**Apoptotic chromatin condensation inducer in the nucleus (ACIN1) in Homo sapiens (entries 1 to 259 of 1298)**

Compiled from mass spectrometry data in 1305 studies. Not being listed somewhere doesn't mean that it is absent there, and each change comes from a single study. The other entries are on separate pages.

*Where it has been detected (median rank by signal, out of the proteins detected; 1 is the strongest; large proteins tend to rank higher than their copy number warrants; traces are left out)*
  iPSC-derived neural cells — #160 of 8300 (1 study)
  D283 Med cells — #190 of 9600 (1 study)
  iPSC-derived retinal pigment epithelium — #170 of 7600 (1 study)
  testis — #160 of 5700 (1 study)
  1BR3-hTERT cells — #180 of 7400 (1 study)
  Hep3B2.1-7 cells — #170 of 6600 (1 study)
  acute myeloid leukemia cells — #160 of 4300 (1 study)
  cultured breast cell line — #200 of 6900 (1 study)
  embryoid bodies — #200 of 7200 (1 study)
  tumor — #200 of 6200 (1 study)
  fibroblasts (Homo sapiens with Human betaherpesvirus 5) — #220 of 6900 (1 study)
  JJN-3 cells — #250 of 8400 (1 study)
  MCF7 and T47D cells — #240 of 7400 (1 study)
  iPSC-derived neuronal cells — #250 of 7600 (1 study)
  T-ALL cells — #200 of 4800 (2 studies, 190 to 200)
  ovarian clear cell carcinoma cells — #220 of 6100 (1 study)
  Huh7 cells (Homo sapiens with MERS coronavirus) — #240 of 6900 (1 study)
  N/TERT-1 keratinocytes — #250 of 6900 (1 study)
  SNU-C5 cells — #290 of 8000 (1 study)
  T2 cells — #220 of 4700 (1 study)
  SNU-C5 cells (Homo sapiens with Escherichia coli) — #310 of 9100 (1 study)
  KBM-7 cells — #320 of 7500 (1 study)
  HEK293T cells (Homo sapiens with Severe acute respiratory syndrome coronavirus 2) — #270 of 5200 (1 study)
  HFFF2 cells (Homo sapiens with Human betaherpesvirus 5) — #310 of 6800 (1 study)
  HaCaT cells (Homo sapiens with Human alphaherpesvirus 1) — #290 of 5800 (1 study)
  KYSE-270 cells — #340 of 8300 (1 study)
  peripheral blood mononuclear cells — #300 of 5900 (5 studies, 150 to 1700)
  SW480 and SW620 cells — #230 of 3700 (1 study)
  pericytes (Homo sapiens with Severe acute respiratory syndrome coronavirus 2) — #320 of 6500 (1 study)
  HFFF-TERT fibroblasts (Homo sapiens with Human betaherpesvirus 5) — #330 of 7000 (2 studies, 300 to 360)
  pancreatic neuroendocrine neoplasm — #330 of 7000 (1 study)
  OCI-Ly1 cells — #350 of 7900 (1 study)
  naive pluripotent stem cells — #260 of 4300 (1 study)
  cancer cell lines — #340 of 7300 (1 study)
  OV231 cells — #340 of 7200 (1 study)
  mammary xenograft tumor (Homo sapiens with Mus musculus) — #360 of 8100 (1 study)
  CHME3 cells — #260 of 3800 (1 study)
  OMM2.3 cells — #250 of 3300 (1 study)
  Flp-In T-REx 293 cells — #390 of 8300 (1 study)
  KM12L4a cells — #330 of 5600 (1 study)
  Huh7 cells (Homo sapiens with SARS coronavirus) — #350 of 6500 (1 study)
  MOLT-4 cells — #330 of 5600 (2 studies, 270 to 380)
  TEX cells — #360 of 6800 (1 study)
  LM2 cells — #380 of 7400 (1 study)
  fibroblasts (Homo sapiens with Murine respirovirus) — #380 of 7300 (1 study)
  VM-Cub-1 cells — #220 of 2400 (1 study)
  urothelial cells — #400 of 7500 (1 study)
  pleura — #340 of 5500 (1 study)
  urothelial cells (Homo sapiens with BK polyomavirus) — #400 of 7500 (1 study)
  pericytes (Homo sapiens with Human immunodeficiency virus 1 with Severe acute respiratory syndrome coronavirus 2) — #390 of 6500 (1 study)
  BT-20 cells — #440 of 8100 (1 study)
  embryonic stem cells — #420 of 7100 (6 studies, 150 to 1900)
  A549 cells (Homo sapiens with Simian adenovirus Y25 with Severe acute respiratory syndrome coronavirus 2) — #400 of 6400 (1 study)
  NCI-H929 cells — #470 of 8500 (1 study)
  EBC-1 cells — #360 of 5000 (2 studies, 250 to 470)
  TT cells — #460 of 8100 (1 study)
  GSC456 glioblastoma stem cells — #430 of 7000 (1 study)
  DKFZ-BT40 cells — #390 of 5600 (1 study)
  naive T cells — #380 of 5400 (1 study)
  1411H cells — #240 of 2100 (1 study)
  CD4+CCR6+ T cells — #370 of 5000 (1 study)
  SEM cells — #470 of 8100 (1 study)
  CD34+ hematopoietic stem/progenitor cells — #440 of 7000 (1 study)
  spleen — #300 of 3200 (1 study)
  SF188 cells — #280 of 2800 (1 study)
  PEO1 cells — #430 of 6300 (1 study)
  RH36 cells — #360 of 4300 (1 study)
  A549-hACE2 cells — #450 of 6700 (1 study)
  peripheral blood leukocytes — #350 of 4100 (1 study)
  MRC-5 cells (Homo sapiens with Simian adenovirus Y25 with Severe acute respiratory syndrome coronavirus 2) — #420 of 5900 (1 study)
  Ewing sarcoma xenograft tumors (Homo sapiens with Mus musculus) — #410 of 5600 (1 study)
  HEL92.1.7 cells — #420 of 5800 (1 study)
  Huh7 cells (Homo sapiens with Severe acute respiratory syndrome coronavirus 2) — #420 of 5900 (2 studies, 400 to 450)
  memory T cells — #410 of 5500 (1 study)
  HK-2 cells (Homo sapiens with Severe acute respiratory syndrome coronavirus 2) — #370 of 4300 (1 study)
  TIG-3 cells — #460 of 6700 (1 study)
  DKFZ-BT66 cells — #430 of 5700 (1 study)
  renal proximal tubular epithelial cells (Homo sapiens with BK polyomavirus) — #500 of 7500 (1 study)
  fibroblasts (Homo sapiens with human cytomegalovirus) — #460 of 6600 (1 study)
  RS4;11 cells — #440 of 5800 (1 study)
  UT-7 cells — #440 of 5900 (1 study)
  SU.86.86 cells — #510 of 7900 (1 study)
  BeWo b30 cells — #360 of 4000 (1 study)
  A549-hACE2 cells (Homo sapiens with Severe acute respiratory syndrome coronavirus 2) — #470 of 6700 (1 study)
  C-28/I2 cells — #360 of 3800 (1 study)
  LNCaP AI cells — #480 of 6700 (1 study)
  ML-2 cells — #440 of 5800 (1 study)
  AC16 cells (Homo sapiens with Severe acute respiratory syndrome coronavirus 2) — #380 of 4400 (1 study)
  renal proximal tubular epithelial cells — #510 of 7500 (1 study)
  MDA-MB-231-LM2 cells — #440 of 5600 (1 study)
  OCI-AML2 cells — #430 of 5200 (2 studies)
  MDA-MB-435 cells — #270 of 2000 (1 study)
  293T cells (Homo sapiens with Severe acute respiratory syndrome coronavirus 2) — #520 of 7600 (1 study)
  OCI-AML5 cells — #460 of 5900 (1 study)
  MD55A3 cells — #520 of 7700 (1 study)
  MEL202 R625G-DEG cells — #540 of 7900 (1 study)
  SNU-423 cells — #490 of 6600 (1 study)
  proximal tubular epithelial cells — #480 of 6400 (1 study)
  astrocytes (Homo sapiens with Human immunodeficiency virus 1 with Severe acute respiratory syndrome coronavirus 2) — #450 of 5600 (1 study)
  Kasumi-1 cells — #410 of 4500 (3 studies, 310 to 500)
  osteosarcoma cells — #510 of 7100 (1 study)
  HFFF-TERT fibroblasts — #510 of 6900 (2 studies, 340 to 680)
  pluripotent stem cells — #470 of 5600 (1 study)
  U1 cells (Homo sapiens with Human immunodeficiency virus 1) — #500 of 6400 (1 study)
  SK-N-SH cells (Homo sapiens with Severe acute respiratory syndrome coronavirus 2) — #430 of 4600 (1 study)
  NCM460 cells — #230 of 1300 (1 study)
  HFFF2 cells — #520 of 6700 (1 study)
  giant cell tumor of bone cells — #530 of 7000 (1 study)
  BT-549 cells — #490 of 5900 (4 studies, 250 to 1500)
  PLB-985 cells — #490 of 5900 (1 study)
  SET-2 cells — #490 of 5900 (1 study)
  COR-L24 cells — #590 of 8500 (1 study)
  SW1990 cells — #540 of 7000 (1 study)
  Hs 578T cells — #490 of 5600 (2 studies, 480 to 490)
  medulloblastoma tumor — #600 of 8300 (1 study)
  U937 cells — #480 of 5400 (6 studies, 330 to 910)
  hESC-derived organoids — #560 of 7200 (1 study)
  HFFF-TERT fibroblasts (Homo sapiens with Vaccinia virus) — #550 of 6900 (2 studies, 380 to 730)
  chorionic villus — #170 of 680 (1 study)
  HAP1 cells — #560 of 7000 (12 studies, middle half 450 to 890)
  Mono-Mac-6 cells — #520 of 6000 (1 study)
  A549 cells (Homo sapiens with Human adenovirus C serotype 5) — #510 of 5600 (1 study)
  NCI-H1568 cells — #580 of 7200 (1 study)
  gastric cancer cell lines — #600 of 7500 (1 study)
  THP-1 macrophages (Homo sapiens with Vaccinia virus) — #580 of 7200 (1 study)
  SIG-M5 cells — #530 of 5800 (1 study)
  HBLAK cells — #340 of 2400 (1 study)
  1321N1 cells — #730 of 11000 (1 study)
  stem cell-derived islets — #480 of 4700 (1 study)
  EOL-1 cells — #540 of 5900 (1 study)
  MAST109 cells — #660 of 8700 (1 study)
  T-REx-293 cells — #600 of 7100 (2 studies, 520 to 680)
  HCT-15 cells — #550 of 5900 (2 studies, 250 to 850)
  medulloblastoma — #630 of 7700 (2 studies, 580 to 680)
  Huh7 cells — #600 of 6900 (13 studies, middle half 520 to 1100)
  CD4+ T cells — #520 of 5200 (4 studies, 340 to 1000)
  LS180 cells — #750 of 11000 (1 study)
  ALL-SIL cells — #420 of 3300 (1 study)
  Mast97 cells — #680 of 8700 (1 study)
  ME-1 cells — #550 of 5800 (1 study)
  KG-1a cells — #560 of 6000 (1 study)
  Burkitt lymphoma tumor — #510 of 4900 (1 study)
  breast cell lines — #360 of 2300 (1 study)
  astrocytes (Homo sapiens with Severe acute respiratory syndrome coronavirus 2) — #550 of 5600 (1 study)
  cervical squamous cell carcinoma cells — #590 of 6300 (1 study)
  MM6 cells — #570 of 5900 (1 study)
  bone marrow mesenchymal stem cells — #560 of 5500 (2 studies, 300 to 810)
  293T cells — #550 of 5400 (2 studies, 500 to 600)
  H9 embryonic stem cells — #510 of 4600 (1 study)
  PL-21 cells — #570 of 5700 (1 study)
  OCI-AML3 cells — #490 of 4300 (3 studies, 470 to 1200)
  Jurkat cells — #580 of 5900 (18 studies, middle half 470 to 1000)
  KARPAS-45 cells — #440 of 3400 (1 study)
  PSN1 cells — #710 of 8900 (1 study)
  SW620 cells — #540 of 5000 (6 studies, 230 to 1300)
  ACH-3P cells — #390 of 2600 (1 study)
  HSB-2 cells — #440 of 3300 (1 study)
  peripheral blood AML blasts — #570 of 5500 (1 study)
  thymus — #420 of 3100 (1 study)
  glioma stem cells — #640 of 7000 (3 studies, 520 to 3200)
  HEL cells — #570 of 5500 (1 study)
  kidney organoids — #480 of 3800 (2 studies, 250 to 720)
  kidney tubular epithelial cells — #740 of 9200 (1 study)
  HSMM-C3 cells — #500 of 4100 (1 study)
  KCNR cells — #730 of 8700 (1 study)
  Merkel cell carcinoma xenograft tumor (Homo sapiens with Mus musculus) — #810 of 11000 (1 study)
  iPSC-derived cardiac cells — #650 of 6800 (1 study)
  peripheral blood leukemia cells — #600 of 5600 (3 studies, 580 to 620)
  stem cell-derived cerebral organoids — #600 of 5600 (1 study)
  SUM159PT cells — #590 of 5600 (6 studies, 460 to 1900)
  AMO-1 cells — #500 of 3900 (2 studies, 420 to 580)
  ventricular zone — #410 of 2600 (1 study)
  JeKo-1 cells — #600 of 5500 (1 study)
  SK-N-BE(2) cells (Homo sapiens with Human alphaherpesvirus 3) — #610 of 5600 (1 study)
  KMS-34 cells — #560 of 4700 (1 study)
  RC-K8 cells — #720 of 7800 (1 study)
  trophectoderm-like cells — #760 of 8600 (1 study)
  induced pluripotent stem cells — #680 of 7000 (20 studies, middle half 400 to 910)
  SD-1 cells — #620 of 5700 (1 study)
  A673 cells — #640 of 5900 (2 studies, 560 to 710)
  lymphoblastoid cells — #500 of 3600 (2 studies, 470 to 530)
  endothelial cells — #430 of 2700 (2 studies, 370 to 490)
  LOUCY cells — #500 of 3600 (1 study)
  pericytes — #670 of 6500 (1 study)
  GP2d cells — #660 of 6200 (1 study)
  SK-OV-3 cells — #490 of 3400 (6 studies, 180 to 2300)
  Caco-2 cells (Homo sapiens with Severe acute respiratory syndrome coronavirus 2) — #600 of 5100 (4 studies, 370 to 790)
  HFFF-TERT fibroblasts (Homo sapiens with human cytomegalovirus) — #650 of 5800 (1 study)
  P12-ICHIKAWA cells — #490 of 3300 (1 study)
  THP-1 cells (Homo sapiens with Semliki Forest virus) — #600 of 4900 (1 study)
  urothelial tumoroids — #530 of 3800 (1 study)
  SeAx cells — #510 of 3500 (1 study)
  NT2 cells — #680 of 6100 (2 studies, 340 to 1000)
  RMG-1 cells — #440 of 2500 (1 study)
  umbilical cord blood — #410 of 2200 (1 study)
  H441 cells — #760 of 7600 (3 studies, 410 to 1600)
  OKF6/TERT1 cells — #560 of 4100 (1 study)
  WM-266-4 cells — #440 of 2500 (1 study)
  prostate cancer organoids — #740 of 7100 (1 study)
  pancreatic islets — #600 of 4700 (3 studies, 510 to 1300)
  pancreatic cancer cells — #700 of 6300 (3 studies, 230 to 1400)
  cortical plate — #450 of 2600 (1 study)
  iPS cells — #510 of 3400 (5 studies, 380 to 1300)
  HEK293 Flp-In cells — #810 of 8400 (1 study)
  MM.1S cells — #670 of 5600 (8 studies, middle half 570 to 1100)
  B-ALL cells — #380 of 1800 (1 study)
  OCI cells — #480 of 2900 (1 study)
  cultured cancer cells — #820 of 8300 (1 study)
  PNT1A cells — #660 of 5300 (1 study)
  LS1034 cells — #800 of 7900 (1 study)
  HLE-B3 cells — #610 of 4600 (1 study)
  mammary epithelial and breast cancer cell lines — #590 of 4300 (1 study)
  cerebral organoids — #660 of 5400 (9 studies, middle half 510 to 880)
  CCRF-CEM cells — #550 of 3600 (1 study)
  SH-SY5Y cells — #760 of 7100 (16 studies, middle half 520 to 1100)
  Ewing sarcoma cells — #780 of 7300 (1 study)
  luminal progenitor cells — #700 of 5800 (1 study)
  ERα-CALUX cells — #630 of 4700 (1 study)
  SKM-1 cells — #710 of 6000 (1 study)
  CD34+ bone marrow cells — #590 of 4100 (1 study)
  NBL-S cells — #580 of 3900 (1 study)
  chronic lymphocytic leukemia cells — #570 of 3800 (3 studies, 440 to 750)
  AML blasts — #700 of 5800 (2 studies, 550 to 850)
  regulatory T cells — #520 of 3100 (1 study)
  MRC-5 cells — #640 of 4700 (2 studies, 550 to 730)
  MOLT-16 cells — #540 of 3400 (1 study)
  22Rv1 cells — #670 of 5100 (8 studies, middle half 540 to 1200)
  lentoid bodies — #870 of 8700 (1 study)
  iPSC-derived microglia — #770 of 6700 (2 studies, 330 to 1200)
  451Lu cells — #590 of 4000 (1 study)
  CD3+ T cells — #520 of 3100 (1 study)
  KG-1 cells — #730 of 6000 (1 study)
  HEK293 cells — #720 of 5700 (50 studies, middle half 480 to 1000)
  SK-BR-3 cells — #710 of 5600 (3 studies, 560 to 850)
  HUVEC-CS cells — #740 of 5900 (1 study)
  PEER cells — #560 of 3400 (1 study)
  H1792 cells — #520 of 2900 (1 study)
  NB1 cells — #890 of 8300 (2 studies, 460 to 1300)
  colorectal cancer organoids — #770 of 6200 (3 studies, 590 to 790)
  A-498 cells — #710 of 5300 (2 studies, 440 to 990)
  pluripotent stem cell-derived neurons — #620 of 4100 (1 study)
  RD cells (Homo sapiens with Enterovirus A71) — #500 of 2600 (1 study)
  dermal microvascular endothelial cells — #800 of 6700 (2 studies, 380 to 1200)
  nasal epithelium ALI culture — #640 of 4300 (1 study)
  HPB-ALL cells — #560 of 3200 (1 study)
  BxPC-3 cells — #570 of 3300 (3 studies, 570 to 960)
  MDA-MB-468 cells — #740 of 5600 (5 studies, 640 to 1200)
  RKO cells — #720 of 5200 (9 studies, middle half 440 to 770)
  conventional CD4+ T cells — #540 of 3000 (1 study)
  Calu-3 cells (Homo sapiens with Severe acute respiratory syndrome coronavirus 2) — #860 of 7400 (4 studies, 450 to 1600)
  HCT116 cells — #720 of 5100 (34 studies, middle half 600 to 860)
  neural stem cell spheroids — #520 of 2600 (1 study)
  K029A cells — #820 of 6600 (1 study)
  low-grade serous ovarian carcinoma cell lines — #750 of 5500 (1 study)
  coronary artery endothelial cells — #700 of 4700 (3 studies, 460 to 1500)
  A549-ACE2 cells — #760 of 5700 (3 studies, 320 to 1500)
  HMC3 cells — #910 of 8100 (2 studies, 710 to 1100)
  nasal epithelium ALI culture (Homo sapiens with Severe acute respiratory syndrome coronavirus 2) — #670 of 4300 (1 study)
  pancreatic cancer cell lines — #600 of 3500 (1 study)